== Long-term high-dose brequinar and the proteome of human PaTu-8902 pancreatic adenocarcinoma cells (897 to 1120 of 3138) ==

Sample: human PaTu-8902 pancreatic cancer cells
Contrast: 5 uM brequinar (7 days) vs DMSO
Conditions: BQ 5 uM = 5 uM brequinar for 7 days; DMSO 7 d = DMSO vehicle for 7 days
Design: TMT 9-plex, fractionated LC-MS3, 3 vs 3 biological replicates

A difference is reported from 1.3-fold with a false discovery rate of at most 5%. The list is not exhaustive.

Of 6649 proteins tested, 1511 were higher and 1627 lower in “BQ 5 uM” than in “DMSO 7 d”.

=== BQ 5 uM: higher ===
RDH11 – Retinol dehydrogenase 11; 1.8x, 3/3 agree
HNRNPLL – Heterogeneous nuclear ribonucleoprotein L-like; 1.8x, 3/3 agree
CDH1 – Cadherin-1; 1.8x, 3/3 agree
ATP7A – Copper-transporting ATPase 1; 1.8x, 3/3 agree
RBPMS – RNA-binding protein with multiple splicing; 1.8x, 3/3 agree
ITGA2 – Integrin alpha-2; 1.8x, 3/3 agree
ACOT4 – Peroxisomal succinyl-coenzyme A thioesterase; 1.8x, 3/3 agree
UBE2E1 – Ubiquitin-conjugating enzyme E2 E1; 1.8x, 3/3 agree
HACD2 – Very-long-chain (3R)-3-hydroxyacyl-CoA dehydratase 2; 1.8x, 3/3 agree
HMGCL – Hydroxymethylglutaryl-CoA lyase, mitochondrial; 1.8x, 3/3 agree
PSMG4 – Proteasome assembly chaperone 4; 1.8x, 3/3 agree
OTULINL – Inactive ubiquitin thioesterase OTULINL; 1.8x, 3/3 agree
RANBP3 – Ran-binding protein 3; 1.8x, 3/3 agree
ATP6V0A2 – V-type proton ATPase 116 kDa subunit a 2; 1.8x, 3/3 agree
TUT1 – Speckle targeted PIP5K1A-regulated poly(A) polymerase; 1.8x, 3/3 agree
RNF223 – RING finger protein 223; 1.8x, 3/3 agree
SERPINB9 – Serpin B9; 1.8x, 3/3 agree
ACLY – ATP-citrate synthase; 1.8x, 3/3 agree
DDX1 – ATP-dependent RNA helicase DDX1; 1.8x, 3/3 agree
CKMT1A – Creatine kinase U-type, mitochondrial; 1.8x, 3/3 agree
ACAD11 – Acyl-CoA dehydrogenase family member 11; 1.8x, 3/3 agree
CLDN7 – Claudin-7; 1.8x, 3/3 agree
TSPYL2 – Testis-specific Y-encoded-like protein 2; 1.8x, 3/3 agree
NEMP1 – Nuclear envelope integral membrane protein 1; 1.8x, 3/3 agree
PLAU – E7ET40_HUMAN Urokinase-type plasminogen activator chain B; 1.8x, 3/3 agree
KIAA1191 – Putative monooxygenase p33MONOX; 1.8x, 3/3 agree
PC – Pyruvate carboxylase, mitochondrial; 1.8x, 3/3 agree
AAK1 – AP2-associated protein kinase 1; 1.8x, 3/3 agree
TACC1 – Transforming acidic coiled-coil-containing protein 1; 1.8x, 3/3 agree
DNAJC19 – Mitochondrial import inner membrane translocase subunit TIM14; 1.8x, 3/3 agree
GLO1 – Lactoylglutathione lyase; 1.8x, 3/3 agree
PRKCSH – Glucosidase 2 subunit beta; 1.8x, 3/3 agree
RHOB – Rho-related GTP-binding protein RhoB; 1.8x, 3/3 agree
NMI – N-myc-interactor; 1.8x, 3/3 agree
HSPA2 – Heat shock-related 70 kDa protein 2; 1.8x, 3/3 agree
ACAD8 – Isobutyryl-CoA dehydrogenase, mitochondrial; 1.8x, 3/3 agree
CLSPN – Claspin; 1.8x, 3/3 agree
NSUN2 – RNA cytosine C(5)-methyltransferase NSUN2; 1.8x, 3/3 agree
ADO – 2-aminoethanethiol dioxygenase; 1.8x, 3/3 agree
ANP32B – Acidic leucine-rich nuclear phosphoprotein 32 family member B; 1.8x, 3/3 agree
NIT1 – Deaminated glutathione amidase; 1.8x, 3/3 agree
PARP9 – Protein mono-ADP-ribosyltransferase PARP9; 1.8x, 3/3 agree
LSM14B – Protein LSM14 homolog B; 1.8x, 3/3 agree
HMGXB3 – HMG domain-containing protein 3; 1.8x, 3/3 agree
COA1 – Cytochrome c oxidase assembly factor 1 homolog; 1.8x, 3/3 agree
BIRC5 – Baculoviral IAP repeat-containing protein 5; 1.8x, 3/3 agree
CDS1 – Phosphatidate cytidylyltransferase 1; 1.8x, 3/3 agree
PDPR – Pyruvate dehydrogenase phosphatase regulatory subunit, mitochondrial; 1.8x, 3/3 agree
TSNAX – Translin-associated protein X; 1.8x, 3/3 agree
POLE3 – DNA polymerase epsilon subunit 3; 1.8x, 3/3 agree
NIPSNAP3A – Protein NipSnap homolog 3A; 1.8x, 3/3 agree
MON1B – Vacuolar fusion protein MON1 homolog B; 1.8x, 3/3 agree
FAM118B – Protein FAM118B; 1.8x, 3/3 agree
SAV1 – Protein salvador homolog 1; 1.8x, 3/3 agree
CLK4 – Dual specificity protein kinase CLK4; 1.8x, 3/3 agree
NT5DC3 – 5'-nucleotidase domain-containing protein 3; 1.8x, 3/3 agree
PLBD1 – Phospholipase B-like 1; 1.8x, 3/3 agree
CLDN3 – Claudin-3; 1.8x, 3/3 agree
BMP2K – BMP-2-inducible protein kinase; 1.8x, 3/3 agree
RGS10 – Regulator of G-protein signaling 10; 1.8x, 3/3 agree
OPA3 – Optic atrophy 3 protein; 1.8x, 3/3 agree
CYCS – Cytochrome c; 1.8x, 3/3 agree
STXBP3 – Syntaxin-binding protein 3; 1.8x, 3/3 agree
TIMM10 – Mitochondrial import inner membrane translocase subunit Tim10; 1.8x, 3/3 agree
OAS3 – 2'-5'-oligoadenylate synthase 3; 1.7x, 3/3 agree
CLMN – Calmin; 1.7x, 3/3 agree
YIPF2 – Protein YIPF2; 1.7x, 3/3 agree
STOM – Stomatin; 1.7x, 3/3 agree
SARG – Specifically androgen-regulated gene protein; 1.7x, 3/3 agree
PPIF – Peptidyl-prolyl cis-trans isomerase F, mitochondrial; 1.7x, 3/3 agree
OCIAD2 – OCIA domain-containing protein 2; 1.7x, 3/3 agree
GPALPP1 – GPALPP motifs-containing protein 1; 1.7x, 3/3 agree
MYO1B – Unconventional myosin-Ib; 1.7x, 3/3 agree
HEXA – Beta-hexosaminidase subunit alpha; 1.7x, 3/3 agree
TFE3 – Transcription factor E3; 1.7x, 3/3 agree
CAMK2G – Calcium/calmodulin-dependent protein kinase type II subunit gamma; 1.7x, 3/3 agree
RPRD1A – Regulation of nuclear pre-mRNA domain-containing protein 1A; 1.7x, 3/3 agree
BRMS1L – Breast cancer metastasis-suppressor 1-like protein; 1.7x, 3/3 agree
MTCH2 – Mitochondrial carrier homolog 2; 1.7x, 3/3 agree
SHCBP1 – SHC SH2 domain-binding protein 1; 1.7x, 3/3 agree
MAP1S – Microtubule-associated protein 1S; 1.7x, 3/3 agree
OTUB1 – Ubiquitin thioesterase OTUB1; 1.7x, 3/3 agree
RANBP6 – Ran-binding protein 6; 1.7x, 3/3 agree
IGFBP3 – Insulin-like growth factor-binding protein 3; 1.7x, 3/3 agree
FBXL8 – F-box/LRR-repeat protein 8; 1.7x, 3/3 agree
C6orf47 – Uncharacterized protein C6orf47; 1.7x, 3/3 agree
RDH14 – Retinol dehydrogenase 14; 1.7x, 3/3 agree
OXSR1 – Serine/threonine-protein kinase OSR1; 1.7x, 3/3 agree
ALG5 – Dolichyl-phosphate beta-glucosyltransferase; 1.7x, 3/3 agree
MRI1 – Methylthioribose-1-phosphate isomerase; 1.7x, 3/3 agree
ACSL3 – Fatty acid CoA ligase Acsl3; 1.7x, 3/3 agree
GNG12 – Guanine nucleotide-binding protein G(I)/G(S)/G(O) subunit gamma-12; 1.7x, 3/3 agree
SFXN3 – Sideroflexin-3; 1.7x, 3/3 agree
NT5DC1 – 5'-nucleotidase domain-containing protein 1; 1.7x, 3/3 agree
HLA-C – HLA class I histocompatibility antigen, C alpha chain; 1.7x, 3/3 agree
NAXE – NAD(P)H-hydrate epimerase; 1.7x, 3/3 agree
LNPK – Endoplasmic reticulum junction formation protein lunapark; 1.7x, 3/3 agree
WBP4 – WW domain-binding protein 4; 1.7x, 3/3 agree
PGPEP1 – Pyroglutamyl-peptidase 1; 1.7x, 3/3 agree
NDUFAF6 – NADH dehydrogenase (ubiquinone) complex I, assembly factor 6; 1.7x, 3/3 agree
SF3B5 – Splicing factor 3B subunit 5; 1.7x, 3/3 agree
USP42 – Ubiquitin carboxyl-terminal hydrolase 42; 1.7x, 3/3 agree
VDAC3 – Non-selective voltage-gated ion channel VDAC3; 1.7x, 3/3 agree
NT5C3A – Cytosolic 5'-nucleotidase 3A; 1.7x, 3/3 agree
TPI1 – Triosephosphate isomerase; 1.7x, 3/3 agree
RCC2 – Protein RCC2; 1.7x, 3/3 agree
SDF2 – Stromal cell-derived factor 2; 1.7x, 3/3 agree
LAMA3 – Laminin subunit alpha-3; 1.7x, 3/3 agree
ATP2B4 – Plasma membrane calcium-transporting ATPase 4; 1.7x, 3/3 agree
ETFRF1 – Electron transfer flavoprotein regulatory factor 1; 1.7x, 3/3 agree
MRPS21 – Small ribosomal subunit protein bS21m; 1.7x, 3/3 agree
PHAX – Phosphorylated adapter RNA export protein; 1.7x, 3/3 agree

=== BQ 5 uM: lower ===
PRKAG1 – 5'-AMP-activated protein kinase subunit gamma-1; 2x, 3/3 agree
H4C1 – Histone H4; 2x, 3/3 agree
RPS19 – Small ribosomal subunit protein eS19; 2x, 3/3 agree
GPATCH2 – G patch domain-containing protein 2; 2x, 3/3 agree
TRMT1L – tRNA (guanine(27)-N(2))-dimethyltransferase; 2x, 3/3 agree
RPLP0 – Large ribosomal subunit protein uL10; 2x, 3/3 agree
AATF – Protein AATF; 2x, 3/3 agree
S1PR4 – Sphingosine 1-phosphate receptor 4; 2x, 3/3 agree
LRP5 – Low-density lipoprotein receptor-related protein 5; 2x, 3/3 agree
SNRNP27 – U4/U6.U5 small nuclear ribonucleoprotein 27 kDa protein; 2x, 3/3 agree
OGT – UDP-N-acetylglucosamine--peptide N-acetylglucosaminyltransferase 110 kDa subunit; 2x, 3/3 agree
SDAD1 – Protein SDA1 homolog; 1.9x, 3/3 agree
CDC42BPB – Serine/threonine-protein kinase MRCK beta; 1.9x, 3/3 agree
TINAGL1 – Tubulointerstitial nephritis antigen-like; 1.9x, 3/3 agree
CNN2 – Calponin-2; 1.9x, 3/3 agree
GARS1 – Glycine--tRNA ligase; 1.9x, 3/3 agree
FASTKD2 – FAST kinase domain-containing protein 2, mitochondrial; 1.9x, 3/3 agree
C18orf21 – UPF0711 protein C18orf21; 1.9x, 3/3 agree
WWP2 – NEDD4-like E3 ubiquitin-protein ligase WWP2; 1.9x, 3/3 agree
CAPN2 – Calpain-2 catalytic subunit; 1.9x, 3/3 agree
BTBD1 – BTB/POZ domain-containing protein 1; 1.9x, 3/3 agree
SH3GLB2 – Endophilin-B2; 1.9x, 3/3 agree
ELP2 – Elongator complex protein 2; 1.9x, 3/3 agree
IMPACT – Protein IMPACT; 1.9x, 3/3 agree
ELP6 – Elongator complex protein 6; 1.9x, 3/3 agree
NGDN – Neuroguidin; 1.9x, 3/3 agree
ST3GAL2 – CMP-N-acetylneuraminate-beta-galactosamide-alpha-2,3-sialyltransferase 2; 1.9x, 3/3 agree
PIEZO1 – Piezo-type mechanosensitive ion channel component 1; 1.9x, 3/3 agree
SDHAF3 – Succinate dehydrogenase assembly factor 3, mitochondrial; 1.9x, 3/3 agree
SS18 – Protein SSXT; 1.9x, 3/3 agree
LTBR – Tumor necrosis factor receptor superfamily member 3; 1.9x, 3/3 agree
IGFBP6 – Insulin-like growth factor-binding protein 6; 1.9x, 3/3 agree
TAFAZZIN – Tafazzin; 1.9x, 3/3 agree
MTERF3 – Transcription termination factor 3, mitochondrial; 1.9x, 3/3 agree
METAP2 – Methionine aminopeptidase 2; 1.9x, 3/3 agree
TFB1M – Dimethyladenosine transferase 1, mitochondrial; 1.9x, 3/3 agree
TUBGCP6 – Gamma-tubulin complex component 6; 1.9x, 3/3 agree
KMT5B – Histone-lysine N-methyltransferase KMT5B; 1.9x, 3/3 agree
DRG2 – Developmentally-regulated GTP-binding protein 2; 1.9x, 3/3 agree
NDFIP1 – NEDD4 family-interacting protein 1; 1.9x, 3/3 agree
RACK1 – Small ribosomal subunit protein RACK1; 1.9x, 3/3 agree
MIB2 – E3 ubiquitin-protein ligase MIB2; 1.9x, 3/3 agree
CMTR2 – Cap-specific mRNA (nucleoside-2'-O-)-methyltransferase 2; 1.9x, 3/3 agree
CD320 – CD320 antigen; 1.9x, 3/3 agree
OS9 – Protein OS-9; 1.9x, 3/3 agree
CDCA7L – Cell division cycle-associated 7-like protein; 1.9x, 3/3 agree
SCNN1A – Epithelial sodium channel subunit alpha; 1.9x, 3/3 agree
NSMAF – Protein FAN; 1.9x, 3/3 agree
FAM20C – Extracellular serine/threonine protein kinase FAM20C; 1.9x, 3/3 agree
TAX1BP1 – Tax1-binding protein 1; 1.9x, 3/3 agree
CDKAL1 – Threonylcarbamoyladenosine tRNA methylthiotransferase; 1.9x, 3/3 agree
SQLE – Squalene monooxygenase; 1.9x, 3/3 agree
PFN1 – Profilin-1; 1.9x, 3/3 agree
SDF4 – 45 kDa calcium-binding protein; 1.9x, 3/3 agree
PKM – Pyruvate kinase PKM; 1.9x, 3/3 agree
RALGPS2 – Ras-specific guanine nucleotide-releasing factor RalGPS2; 1.9x, 3/3 agree
CSNK1D – Casein kinase I isoform delta; 1.9x, 3/3 agree
SLC67A1 – Solute carrier family 67 member A1; 1.9x, 3/3 agree
H2BC12 – Histone H2B type 1-K; 1.9x, 3/3 agree
MTMR2 – Phosphatidylinositol-3,5-bisphosphate 3-phosphatase MTMR2; 1.9x, 3/3 agree
NHSL1 – NHS-like protein 1; 1.9x, 3/3 agree
EEF1D – Elongation factor 1-delta; 1.9x, 3/3 agree
USP36 – Ubiquitin carboxyl-terminal hydrolase 36; 1.9x, 3/3 agree
MAGI3 – Membrane-associated guanylate kinase, WW and PDZ domain-containing protein 3; 1.9x, 3/3 agree
GSDMD – Gasdermin-D; 1.9x, 3/3 agree
WDR3 – WD repeat-containing protein 3; 1.9x, 3/3 agree
SDHAF4 – Succinate dehydrogenase assembly factor 4, mitochondrial; 1.9x, 3/3 agree
RPS2 – Small ribosomal subunit protein uS5; 1.9x, 3/3 agree
MANSC1 – MANSC domain-containing protein 1; 1.9x, 3/3 agree
MPZL1 – Myelin protein zero-like protein 1; 1.9x, 3/3 agree
NOTCH1 – Neurogenic locus notch homolog protein 1; 1.9x, 3/3 agree
MSN – Moesin; 1.9x, 3/3 agree
TUBB3 – Tubulin beta-3 chain; 1.9x, 3/3 agree
IRAK1 – Interleukin-1 receptor-associated kinase 1; 1.9x, 3/3 agree
ARAP1 – Arf-GAP with Rho-GAP domain, ANK repeat and PH domain-containing protein 1; 1.9x, 3/3 agree
CDK6 – Cyclin-dependent kinase 6; 1.9x, 3/3 agree
NUCKS1 – Nuclear ubiquitous casein and cyclin-dependent kinase substrate 1; 1.9x, 3/3 agree
B3GALT6 – Beta-1,3-galactosyltransferase 6; 1.9x, 3/3 agree
CAPNS1 – Calpain small subunit 1; 1.9x, 3/3 agree
SPATA33 – Spermatogenesis-associated protein 33; 1.9x, 3/3 agree
ARHGAP30 – Rho GTPase-activating protein 30; 1.9x, 3/3 agree
RPL19 – Large ribosomal subunit protein eL19; 1.9x, 3/3 agree
AKT1 – RAC-alpha serine/threonine-protein kinase; 1.8x, 3/3 agree
UBL5 – Ubiquitin-like protein 5; 1.8x, 3/3 agree
GDI2 – Rab GDP dissociation inhibitor beta; 1.8x, 3/3 agree
EIF4H – Eukaryotic translation initiation factor 4H; 1.8x, 3/3 agree
RAF1 – RAF proto-oncogene serine/threonine-protein kinase; 1.8x, 3/3 agree
ABCF3 – ATP-binding cassette sub-family F member 3; 1.8x, 3/3 agree
CACYBP – Calcyclin-binding protein; 1.8x, 3/3 agree
B4GALT5 – Beta-1,4-galactosyltransferase 5; 1.8x, 3/3 agree
ARHGDIA – Rho GDP-dissociation inhibitor 1; 1.8x, 3/3 agree
RPS26P11 – Putative ribosomal protein eS26-like; 1.8x, 3/3 agree
GSPT1 – Eukaryotic peptide chain release factor GTP-binding subunit ERF3A; 1.8x, 3/3 agree
GPHN – Gephyrin; 1.8x, 3/3 agree
VEZF1 – Vascular endothelial zinc finger 1; 1.8x, 3/3 agree
SUV39H1 – Histone-lysine N-methyltransferase SUV39H1; 1.8x, 3/3 agree
RCCD1 – RCC1 domain-containing protein 1; 1.8x, 3/3 agree
STK25 – Serine/threonine-protein kinase 25; 1.8x, 3/3 agree
AHCYL1 – S-adenosylhomocysteine hydrolase-like protein 1; 1.8x, 3/3 agree
KIF3A – Kinesin-like protein KIF3A; 1.8x, 3/3 agree
EIF4B – Eukaryotic translation initiation factor 4B; 1.8x, 3/3 agree
CEP192 – Centrosomal protein of 192 kDa; 1.8x, 3/3 agree
TARS1 – Threonine--tRNA ligase 1, cytoplasmic; 1.8x, 3/3 agree
SECISBP2 – Selenocysteine insertion sequence-binding protein 2; 1.8x, 3/3 agree
EIF2D – Eukaryotic translation initiation factor 2D; 1.8x, 3/3 agree
PFKP – ATP-dependent 6-phosphofructokinase, platelet type; 1.8x, 3/3 agree
COMMD7 – COMM domain-containing protein 7; 1.8x, 3/3 agree
GYG1 – Glycogenin-1; 1.8x, 3/3 agree
BMPR1A – Bone morphogenetic protein receptor type-1A; 1.8x, 3/3 agree
TAB2 – TGF-beta-activated kinase 1 and MAP3K7-binding protein 2; 1.8x, 3/3 agree
RPL22 – Large ribosomal subunit protein eL22; 1.8x, 3/3 agree
HGH1 – Protein HGH1 homolog; 1.8x, 3/3 agree